**NP_001006136.2 complex I assembly factor ACAD9, mitochondrial, Gallus gallus**

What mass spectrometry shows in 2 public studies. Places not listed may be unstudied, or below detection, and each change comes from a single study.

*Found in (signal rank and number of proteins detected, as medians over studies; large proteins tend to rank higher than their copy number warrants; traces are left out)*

DF-1 cells | no. 250 of 2800 (1 study)
DF-1 cells (Gallus gallus with Infectious bursal disease virus) | no. 280 of 2900 (1 study)
egg tooth | no. 700 of 1400 (1 study)
upper beak epithelium | no. 970 of 1500 (1 study)